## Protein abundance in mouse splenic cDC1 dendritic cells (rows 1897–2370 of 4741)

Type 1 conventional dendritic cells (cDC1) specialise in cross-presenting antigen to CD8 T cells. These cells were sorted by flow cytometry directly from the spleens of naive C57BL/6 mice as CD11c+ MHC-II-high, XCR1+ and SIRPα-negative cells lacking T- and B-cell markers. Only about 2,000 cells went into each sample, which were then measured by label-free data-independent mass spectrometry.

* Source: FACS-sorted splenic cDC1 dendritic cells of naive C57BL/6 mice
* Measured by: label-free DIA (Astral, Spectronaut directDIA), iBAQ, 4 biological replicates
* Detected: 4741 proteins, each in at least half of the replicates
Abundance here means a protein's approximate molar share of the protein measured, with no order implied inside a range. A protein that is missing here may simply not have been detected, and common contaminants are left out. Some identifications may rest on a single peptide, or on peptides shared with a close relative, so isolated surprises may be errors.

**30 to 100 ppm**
gene,protein name
Abcd1,ATP-binding cassette sub-family D member 1
Agps,"Alkyldihydroxyacetonephosphate synthase, peroxisomal"
Aim2,Interferon-inducible protein AIM2
Alg5,Dolichyl-phosphate beta-glucosyltransferase
Ankfy1,Rabankyrin-5
Aqr,RNA helicase aquarius
Arl8b,ADP-ribosylation factor-like protein 8B
Arpc1a,Actin-related protein 2/3 complex subunit 1A
Asf1a,Histone chaperone ASF1A
Atad1,Outer mitochondrial transmembrane helix translocase
Atad3a,ATPase family AAA domain-containing protein 3A
Atp13a1,Endoplasmic reticulum transmembrane helix translocase
Atp5mk,"ATP synthase F(0) complex subunit k, mitochondrial"
Atp6v1c1,V-type proton ATPase subunit C 1
Atp6v1h,V-type proton ATPase subunit H
Bak1,Bcl-2 homologous antagonist/killer
Bles03,UPF0696 protein C11orf68 homolog
Bop1,Ribosome biogenesis protein BOP1
Brcc3,Lys-63-specific deubiquitinase BRCC36
Brd4,Bromodomain-containing protein 4
Brox,BRO1 domain-containing protein BROX
Bysl,Bystin
Cavin2,Caveolae-associated protein 2
Cc2d1b,Coiled-coil and C2 domain-containing protein 1B
Ccdc134,Coiled-coil domain-containing protein 134
Ccdc81,Coiled-coil domain-containing protein 81
Ccdc9,Coiled-coil domain-containing protein 9
Cd2bp2,CD2 antigen cytoplasmic tail-binding protein 2
Cd47,Leukocyte surface antigen CD47
Cdc40,Pre-mRNA-processing factor 17
Cdk1,Cyclin-dependent kinase 1
Celf1,CUGBP Elav-like family member 1
Cetn2,Centrin-2
Chmp2b,Charged multivesicular body protein 2b
Chp1,Calcineurin B homologous protein 1
Chrac1,Chromatin accessibility complex protein 1
Ciapin1,Anamorsin
Ckmt1,"Creatine kinase U-type, mitochondrial"
Clps,Colipase
Cmc2,COX assembly mitochondrial protein 2 homolog
Cmtr1,Cap-specific mRNA (nucleoside-2'-O-)-methyltransferase 1
Copg1,Coatomer subunit gamma-1
Cops3,COP9 signalosome complex subunit 3
Cops8,COP9 signalosome complex subunit 8
Coro2a,Coronin-2A
Cox20,"Cytochrome c oxidase assembly protein COX20, mitochondrial"
Cpa2,Carboxypeptidase A2
Cpq,Carboxypeptidase Q
Cpsf4,Cleavage and polyadenylation specificity factor subunit 4
Cpt1a,"Carnitine O-palmitoyltransferase 1, liver isoform"
Cpt2,"Carnitine O-palmitoyltransferase 2, mitochondrial"
Crnkl1,Crooked neck-like protein 1
Cryz,Quinone oxidoreductase
Csde1,Cold shock domain-containing protein E1
Cstf3,Cleavage stimulation factor subunit 3
Ctcf,Transcriptional repressor CTCF
Ctps2,CTP synthase 2
Cul3,Cullin-3
Cybb,NADPH oxidase 2
Cyfip2,Cytoplasmic FMR1-interacting protein 2
Ddx47,Probable ATP-dependent RNA helicase DDX47
Derl1,Derlin-1
Dis3,Exosome complex exonuclease RRP44
Dnaja3,"DnaJ homolog subfamily A member 3, mitochondrial"
Dnajc2,DnaJ homolog subfamily C member 2
Dnase1l3,Deoxyribonuclease gamma
Dnase2,Deoxyribonuclease-2-alpha
Dock10,Dedicator of cytokinesis protein 10
Dock5,Dedicator of cytokinesis protein 5
Dpysl3,Dihydropyrimidinase-related protein 3
Dtd1,D-aminoacyl-tRNA deacylase 1
Dtymk,Thymidylate kinase
Dynll2,"Dynein light chain 2, cytoplasmic"
Ech1,"Delta(3,5)-Delta(2,4)-dienoyl-CoA isomerase, mitochondrial"
Elf1,ETS-related transcription factor Elf-1
Emc1,ER membrane protein complex subunit 1
Emc2,ER membrane protein complex subunit 2
Eml2,Echinoderm microtubule-associated protein-like 2
Entpd1,Ectonucleoside triphosphate diphosphohydrolase 1
Eps15l1,Epidermal growth factor receptor substrate 15-like 1
Ergic1,Endoplasmic reticulum-Golgi intermediate compartment protein 1
Ermp1,Endoplasmic reticulum metallopeptidase 1
Evi2b,Protein EVI2B
Exosc3,Exosome complex component RRP40
Exosc7,Exosome complex exonuclease RRP42
Exosc9,Exosome complex component RRP45
Fam136a,Protein FAM136A
Fbxo6,F-box only protein 6
Fgd3,"FYVE, RhoGEF and PH domain-containing protein 3"
Fhod1,FH1/FH2 domain-containing protein 1
Fkbp15,FK506-binding protein 15
Fkbp5,Peptidyl-prolyl cis-trans isomerase FKBP5
Fkbp8,Peptidyl-prolyl cis-trans isomerase FKBP8
Fnta,Protein farnesyltransferase/geranylgeranyltransferase type-1 subunit alpha
Ftsj3,pre-rRNA 2'-O-ribose RNA methyltransferase FTSJ3
Gatad2a,Transcriptional repressor p66 alpha
Gba1,Lysosomal acid glucosylceramidase
Gclm,Glutamate--cysteine ligase regulatory subunit
Gda,Guanine deaminase
Gga1,ADP-ribosylation factor-binding protein GGA1
Ggct,Gamma-glutamylcyclotransferase
Glmp,Glycosylated lysosomal membrane protein
Glrx,Glutaredoxin-1
Gmip,GEM-interacting protein
Gna11,Guanine nucleotide-binding protein subunit alpha-11
Gna13,Guanine nucleotide-binding protein subunit alpha-13
Gnpnat1,Glucosamine 6-phosphate N-acetyltransferase
Gosr2,Golgi SNAP receptor complex member 2
Grk3,G protein-coupled receptor kinase 3
Gspt2,Eukaryotic peptide chain release factor GTP-binding subunit ERF3B
Gss,Glutathione synthetase
Gtf2f1,General transcription factor IIF subunit 1
Gvin1,Interferon-induced very large GTPase 1
Gyg1,Glycogenin-1
Hagh,"Hydroxyacylglutathione hydrolase, mitochondrial"
Hal,Histidine ammonia-lyase
Hibch,"3-hydroxyisobutyryl-CoA hydrolase, mitochondrial"
Hmg20a,High mobility group protein 20A
Hspbp1,Hsp70-binding protein 1
Iars2,"Isoleucine--tRNA ligase, mitochondrial"
Idi1,Isopentenyl-diphosphate Delta-isomerase 1
Igtp,Immunity-related GTPase family M protein 3
Inpp1,Inositol polyphosphate 1-phosphatase
Ints3,Integrator complex subunit 3
Irf3,Interferon regulatory factor 3
Irgm1,Immunity-related GTPase family M protein 1
Isca2,"Iron-sulfur cluster assembly 2 homolog, mitochondrial"
Isy1,Pre-mRNA-splicing factor ISY1 homolog
Itgad,Integrin alpha-D
Itgam,Integrin alpha-M
Jchain,Immunoglobulin J chain
Klc1,Kinesin light chain 1
Lamp1,Lysosome-associated membrane glycoprotein 1
Lgals3bp,Galectin-3-binding protein
Lgmn,Legumain
Lnpep,Leucyl-cystinyl aminopeptidase
Lrch1,Leucine-rich repeat and calponin homology domain-containing protein 1
Lrrc25,Leucine-rich repeat-containing protein 25
Lsm5,U6 snRNA-associated Sm-like protein LSm5
Lztfl1,Leucine zipper transcription factor-like protein 1
Man2a1,Alpha-mannosidase 2
Map1s,Microtubule-associated protein 1S
Map2k3,Dual specificity mitogen-activated protein kinase kinase 3
Mapkapk3,MAP kinase-activated protein kinase 3
Mecr,"Enoyl-[acyl-carrier-protein] reductase, mitochondrial"
Metap1,Methionine aminopeptidase 1
Mien1,Migration and invasion enhancer 1
Mmp9,Matrix metalloproteinase-9
Mphosph6,M-phase phosphoprotein 6
Mpp1,55 kDa erythrocyte membrane protein
Mrpl13,Large ribosomal subunit protein uL13m
Mrpl21,Large ribosomal subunit protein bL21m
Mrpl47,Large ribosomal subunit protein uL29m
Msh6,DNA mismatch repair protein Msh6
Mta3,Metastasis-associated protein MTA3
Mthfs,5-formyltetrahydrofolate cyclo-ligase
Myadm,Myeloid-associated differentiation marker
Mzb1,Marginal zone B- and B1-cell-specific protein
Napsa,Napsin-A
Nat10,RNA cytidine acetyltransferase
Ncald,Neurocalcin-delta
Ncbp1,Nuclear cap-binding protein subunit 1
Ndufaf2,NADH dehydrogenase [ubiquinone] 1 alpha subcomplex assembly factor 2
Ndufv3,"NADH dehydrogenase [ubiquinone] flavoprotein 3, mitochondrial"
Nelfb,Negative elongation factor B
Nfatc2ip,NFATC2-interacting protein
Nfkb2,Nuclear factor NF-kappa-B p100 subunit
Nfu1,"NFU1 iron-sulfur cluster scaffold homolog, mitochondrial"
Nhlrc2,NHL repeat-containing protein 2
Nipsnap1,Protein NipSnap homolog 1
Nit1,Deaminated glutathione amidase
Nol7,U3 small nucleolar RNA-associated protein NOL7
Nomo1,BOS complex subunit NOMO1
Nop10,H/ACA ribonucleoprotein complex subunit 3
Nt5c2,Cytosolic purine 5'-nucleotidase
Ntpcr,Cancer-related nucleoside-triphosphatase homolog
Nudt14,Uridine diphosphate glucose pyrophosphatase NUDT14
Nup133,Nuclear pore complex protein Nup133
Nup43,Nucleoporin Nup43
Nup98,Nuclear pore complex protein Nup98-Nup96
Nvl,Nuclear valosin-containing protein-like
Opa1,"Dynamin-like GTPase OPA1, mitochondrial"
Osbp,Oxysterol-binding protein 1
Osgep,tRNA N6-adenosine threonylcarbamoyltransferase
P04945,Ig kappa chain V-VI region NQ2-6.1
P06330,Ig heavy chain V region AC38 205.12
Paf1,RNA polymerase II-associated factor 1 homolog
Pafah1b2,Platelet-activating factor acetylhydrolase IB subunit alpha2
Parp3,Protein mono-ADP-ribosyltransferase PARP3
Pcbd2,Pterin-4-alpha-carbinolamine dehydratase 2
Pcca,"Propionyl-CoA carboxylase alpha chain, mitochondrial"
Pdlim1,PDZ and LIM domain protein 1
Pef1,Peflin
Pgrmc2,Membrane-associated progesterone receptor component 2
Pi4k2a,Phosphatidylinositol 4-kinase type 2-alpha
Pip4k2c,Phosphatidylinositol 5-phosphate 4-kinase type-2 gamma
Plbd2,Putative phospholipase B-like 2
Plekha2,Pleckstrin homology domain-containing family A member 2
Plp2,Proteolipid protein 2
Pnpo,Pyridoxine-5'-phosphate oxidase
Pold1,DNA polymerase delta catalytic subunit
Polr2g,DNA-directed RNA polymerase II subunit RPB7
Polr2h,"DNA-directed RNA polymerases I, II, and III subunit RPABC3"
Polr2i,DNA-directed RNA polymerase II subunit RPB9
Pon2,Serum paraoxonase/arylesterase 2
Ppif,"Peptidyl-prolyl cis-trans isomerase F, mitochondrial"
Ppig,Peptidyl-prolyl cis-trans isomerase G
Ppm1a,Protein phosphatase 1A
Ppp1r12a,Protein phosphatase 1 regulatory subunit 12A
Ppp1r14a,Protein phosphatase 1 regulatory subunit 14A
Ppp4r2,Serine/threonine-protein phosphatase 4 regulatory subunit 2
Ppp4r3a,Serine/threonine-protein phosphatase 4 regulatory subunit 3A
Ppt2,Lysosomal thioesterase PPT2
Prp4k,Serine/threonine-protein kinase PRP4 homolog
Psmb6,Proteasome subunit beta type-6
Psme3ip1,PSME3-interacting protein
Psmg1,Proteasome assembly chaperone 1
Pstpip1,Proline-serine-threonine phosphatase-interacting protein 1
Ptgr2,Prostaglandin reductase 2
Ptgs1,Prostaglandin G/H synthase 1
Ptpn11,Tyrosine-protein phosphatase non-receptor type 11
Pygm,"Glycogen phosphorylase, muscle form"
Q8K039,Uncharacterized protein KIAA1143 homolog
Rae1,mRNA export factor
Rbm27,RNA-binding protein 27
Rcsd1,CapZ-interacting protein
Rexo4,RNA exonuclease 4
Riox2,Ribosomal oxygenase 2
Rnaseh2a,Ribonuclease H2 subunit A
Rp2,Protein XRP2
Rpf2,Ribosome production factor 2 homolog
Rpp30,Ribonuclease P protein subunit p30
Rps6ka1,Ribosomal protein S6 kinase alpha-1
Rragc,Ras-related GTP-binding protein C
Rrp9,U3 small nucleolar RNA-interacting protein 2
Runx1,Runt-related transcription factor 1
Rwdd1,RWD domain-containing protein 1
Sap30bp,SAP30-binding protein
Scaf4,SR-related and CTD-associated factor 4
Scamp2,Secretory carrier-associated membrane protein 2
Scarb2,Lysosome membrane protein 2
Sdcbp,Syntenin-1
Sec23ip,SEC23-interacting protein
Sec63,Translocation protein SEC63 homolog
Selenof,Selenoprotein F
Sf3b4,Splicing factor 3B subunit 4
Siglec1,Sialoadhesin
Skap2,Src kinase-associated phosphoprotein 2
Sltm,SAFB-like transcription modulator
Slx9,Ribosome biogenesis protein SLX9 homolog
Smc2,Structural maintenance of chromosomes protein 2
Smc4,Structural maintenance of chromosomes protein 4
Snapin,SNARE-associated protein Snapin
Snf8,Vacuolar-sorting protein SNF8
Spag7,Sperm-associated antigen 7
Spg21,Maspardin
Srpra,Signal recognition particle receptor subunit alpha
Stag2,Cohesin subunit SA-2
Stat6,Signal transducer and transcription activator 6
Stim1,Stromal interaction molecule 1
Stk17b,Serine/threonine-protein kinase 17B
Stk38,Serine/threonine-protein kinase 38
Strn,Striatin
Stt3b,Dolichyl-diphosphooligosaccharide--protein glycosyltransferase subunit STT3B
Supt6h,Transcription elongation factor SPT6
Sympk,Symplekin
Sypl1,Synaptophysin-like protein 1
Taok3,Serine/threonine-protein kinase TAO3
Tapbpl,Tapasin-related protein
Tbcc,Tubulin-specific chaperone C
Tbl1xr1,F-box-like/WD repeat-containing protein TBL1XR1
Tbp,TATA-box-binding protein
Tf,Serotransferrin
Them6,Protein THEM6
Thoc1,THO complex subunit 1
Thoc2,THO complex subunit 2
Thoc6,THO complex subunit 6 homolog
Thy1,Thy-1 membrane glycoprotein
Tial1,Nucleolysin TIAR
Tifa,TRAF-interacting protein with FHA domain-containing protein A
Tlr9,Toll-like receptor 9
Tm9sf2,Transmembrane 9 superfamily member 2
Tmem109,Voltage-gated monoatomic cation channel TMEM109
Tmt1a,Q8C6Methyltransferase like 7A1
Tnpo3,Transportin-3
Tollip,Toll-interacting protein
Top2a,DNA topoisomerase 2-alpha
Tpm1,Tropomyosin alpha-1 chain
Tprg1l,Tumor protein p63-regulated gene 1-like protein
Tprkb,EKC/KEOPS complex subunit Tprkb
Tradd,Tumor necrosis factor receptor type 1-associated DEATH domain protein
Trappc5,Trafficking protein particle complex subunit 5
Trmt2a,tRNA (uracil-5-)-methyltransferase homolog A
Ttll12,Tubulin--tyrosine ligase-like protein 12
Ube2e3,Ubiquitin-conjugating enzyme E2 E3
Ube2h,Ubiquitin-conjugating enzyme E2 H
Ube2q1,Ubiquitin-conjugating enzyme E2 Q1
Uck1,Uridine-cytidine kinase 1
Ufl1,E3 UFM1-protein ligase 1
Ugt1a7,UDP-glucuronosyltransferase 1A7
Unc119,Protein unc-119 homolog A
Usp15,Ubiquitin carboxyl-terminal hydrolase 15
Usp4,Ubiquitin carboxyl-terminal hydrolase 4
Vti1b,Vesicle transport through interaction with t-SNAREs homolog 1B
Wdr12,Ribosome biogenesis protein WDR12
Wdr26,WD repeat-containing protein 26
Wdr77,Methylosome protein WDR77
Wdr82,WD repeat-containing protein 82
Zc3h11a,Zinc finger CCCH domain-containing protein 11A
Zc3h18,Zinc finger CCCH domain-containing protein 18
Zc3h4,Zinc finger CCCH domain-containing protein 4
Zfand6,AN1-type zinc finger protein 6
Zmat2,Zinc finger matrin-type protein 2
Zpr1,Zinc finger protein ZPR1

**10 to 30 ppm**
gene,protein
Aarsd1,Alanyl-tRNA editing protein Aarsd1
Abitram,Protein Abitram
Ado,2-aminoethanethiol dioxygenase
Agk,"Acylglycerol kinase, mitochondrial"
Ago2,Protein argonaute-2
Akap8,A-kinase anchor protein 8
Arih1,E3 ubiquitin-protein ligase ARIH1
Arl2,ADP-ribosylation factor-like protein 2
Asph,Aspartyl/asparaginyl beta-hydroxylase
Aspscr1,Tether containing UBX domain for GLUT4
B4galnt1,"Beta-1,4 N-acetylgalactosaminyltransferase 1"
Babam1,BRISC and BRCA1-A complex member 1
Babam2,BRISC and BRCA1-A complex member 2
Bag6,Large proline-rich protein BAG6
Brd2,Bromodomain-containing protein 2
Cbr4,3-oxoacyl-[acyl-carrier-protein] reductase
Ccs,Copper chaperone for superoxide dismutase
Cd1d1,Antigen-presenting glycoprotein CD1d1
Cdk5,Cyclin-dependent kinase 5
Cdk5rap3,CDK5 regulatory subunit-associated protein 3
Cdk9,Cyclin-dependent kinase 9
Cdkn2aip,CDKN2A-interacting protein
Chd3,B1DNA helicase
Cnot3,CCR4-NOT transcription complex subunit 3
Cnpy4,Protein canopy homolog 4
Coasy,Bifunctional coenzyme A synthase
Colgalt1,Procollagen galactosyltransferase 1
Commd4,COMM domain-containing protein 4
Ctps1,CTP synthase 1
Cul1,Cullin-1
Cwf19l1,CWF19-like protein 1
Dcxr,L-xylulose reductase
Ddx27,Probable ATP-dependent RNA helicase DDX27
Dimt1,Dimethyladenosine transferase
Dmap1,DNA methyltransferase 1-associated protein 1
Dnajc13,G3DnaJ heat shock protein family (Hsp40) member C13
Dnttip2,Deoxynucleotidyltransferase terminal-interacting protein 2
Dok1,Docking protein 1
Dync1li2,Cytoplasmic dynein 1 light intermediate chain 2
Eed,Polycomb protein EED
Eef1a2,Elongation factor 1-alpha 2
Eif2ak2,"Interferon-induced, double-stranded RNA-activated protein kinase"
Eml3,Echinoderm microtubule-associated protein-like 3
Endod1,Endonuclease domain-containing 1 protein
Exoc3,Exocyst complex component 3
Exosc10,Exosome complex component 10
Fadd,FAS-associated death domain protein
Fmo5,Flavin-containing monooxygenase 5
Fmr1,Fragile X messenger ribonucleoprotein 1
Galk2,N-acetylgalactosamine kinase
Glrx5,"Glutaredoxin-related protein 5, mitochondrial"
Glul,Glutamine synthetase
Hdac2,Histone deacetylase 2
Hint2,Adenosine 5'-monophosphoramidase HINT2
Hsdl1,Inactive hydroxysteroid dehydrogenase-like protein 1
Htatip2,Protein HTATIP2
Htra2,"Serine protease HTRA2, mitochondrial"
Hypk,Huntingtin-interacting protein K
IGHG2,A0A4E9IgG2
Imp3,U3 small nucleolar ribonucleoprotein protein IMP3
Irak4,Interleukin-1 receptor-associated kinase 4
Isg20l2,Interferon-stimulated 20 kDa exonuclease-like 2
Itsn2,Intersectin-2
Iws1,Protein IWS1 homolog
Junb,Transcription factor JunB
Kdm1a,Lysine-specific histone demethylase 1A
Ldhb,L-lactate dehydrogenase B chain
Lypla2,Acyl-protein thioesterase 2
Mapkapk2,MAP kinase-activated protein kinase 2
Mcpt8,Mast cell protease 8
Mcrip1,Mapk-regulated corepressor-interacting protein 1
Mgat2,"Alpha-1,6-mannosyl-glycoprotein 2-beta-N-acetylglucosaminyltransferase"
Mki67,Proliferation marker protein Ki-67
Morc3,MORC family CW-type zinc finger protein 3
Mrfap1,MORF4 family-associated protein 1
Mrpl39,Large ribosomal subunit protein mL39
Mrpl41,Large ribosomal subunit protein mL41
Mrpl58,Large ribosomal subunit protein mL62
Myl9,Myosin regulatory light polypeptide 9
Naa10,N-alpha-acetyltransferase 10
Naa20,N-alpha-acetyltransferase 20
Nadk,NAD kinase
Nae1,NEDD8-activating enzyme E1 regulatory subunit
Ncstn,Nicastrin
Nelfa,Negative elongation factor A
Ngdn,Neuroguidin
Nop9,Nucleolar protein 9
Nsa2,Ribosome biogenesis protein NSA2 homolog
Nt5c3a,Cytosolic 5'-nucleotidase 3A
Nup214,Nuclear pore complex protein Nup214
Nup37,Nucleoporin Nup37
Ogt,UDP-N-acetylglucosamine--peptide N-acetylglucosaminyltransferase 110 kDa subunit
P01638,Ig kappa chain V-V region L6
Papss1,Bifunctional 3'-phosphoadenosine 5'-phosphosulfate synthase 1
Pcyt2,Ethanolamine-phosphate cytidylyltransferase
Pdk3,"[Pyruvate dehydrogenase (acetyl-transferring)] kinase isozyme 3, mitochondrial"
Pgm3,Phosphoacetylglucosamine mutase
Pithd1,PITH domain-containing protein 1
Pla2g15,Lysosomal phospholipase A and acyltransferase
Plcb2,"1-phosphatidylinositol 4,5-bisphosphate phosphodiesterase beta-2"
Pno1,RNA-binding protein PNO1
Polr1c,DNA-directed RNA polymerases I and III subunit RPAC1
Ppbp,Q9Chemokine subfamily B Cys-X-Cys
Ppm1b,Protein phosphatase 1B
Ppm1h,Protein phosphatase 1H
Ppp2r5a,Serine/threonine-protein phosphatase 2A 56 kDa regulatory subunit alpha isoform
Prex1,"Phosphatidylinositol 3,4,5-trisphosphate-dependent Rac exchanger 1 protein"
Prkaa1,5'-AMP-activated protein kinase catalytic subunit alpha-1
Prorsd1,Prolyl-tRNA synthetase associated domain-containing protein 1
Psmd10,26S proteasome non-ATPase regulatory subunit 10
Ptk2b,Protein-tyrosine kinase 2-beta
Pwp1,Periodic tryptophan protein 1 homolog
Pygl,"Glycogen phosphorylase, liver form"
Q80WR5,UPF0688 protein C1orf174 homolog
Rab11fip1,Rab11 family-interacting protein 1
Ralb,Ras-related protein Ral-B
Rassf4,Ras association domain-containing protein 4
Rbbp5,Retinoblastoma-binding protein 5
Rbm4,RNA-binding protein 4
Rnf213,E3 ubiquitin-protein ligase RNF213
Rtf1,RNA polymerase-associated protein RTF1 homolog
Rtf2,Replication termination factor 2
Rtn3,Reticulon-3
Runx3,Runt-related transcription factor 3
Sec24b,"Q80Sec24 related gene family, member B (S. cerevisiae)"
Serpini2,Serpin I2
Sipa1,Signal-induced proliferation-associated protein 1
Slc4a1ap,"E9Solute carrier family 4 (anion exchanger), member 1, adaptor protein"
Sp1,Transcription factor Sp1
Stx12,Syntaxin-12
Syap1,Synapse-associated protein 1
Synj2bp,Synaptojanin-2-binding protein
Thop1,Thimet oligopeptidase
Tipin,TIMELESS-interacting protein
Tmed3,Transmembrane emp24 domain-containing protein 3
Tmed4,Transmembrane emp24 domain-containing protein 4
Tmem263,Transmembrane protein 263
Tmem33,Transmembrane protein 33
Toe1,Target of EGR1 protein 1
Tor1b,Torsin-1B
Tram1,Translocating chain-associated membrane protein 1
Trappc2l,Trafficking protein particle complex subunit 2-like protein
Trappc4,Trafficking protein particle complex subunit 4
Trappc6b,Trafficking protein particle complex subunit 6B
Trim21,E3 ubiquitin-protein ligase TRIM21
Trip12,E3 ubiquitin-protein ligase TRIP12
Tsr1,Pre-rRNA-processing protein TSR1 homolog
Tubb3,Tubulin beta-3 chain
Tubg1,Tubulin gamma-1 chain
Txnl4a,Thioredoxin-like protein 4A
Ube2a,Ubiquitin-conjugating enzyme E2 A
Ubxn7,UBX domain-containing protein 7
Ufsp2,Ufm1-specific protease 2
Utp15,U3 small nucleolar RNA-associated protein 15 homolog
Utp3,Something about silencing protein 10
Vcam1,Vascular cell adhesion protein 1
Washc3,WASH complex subunit 3
Xpo7,Exportin-7
Ythdc1,YTH domain-containing protein 1
Zfr,Zinc finger RNA-binding protein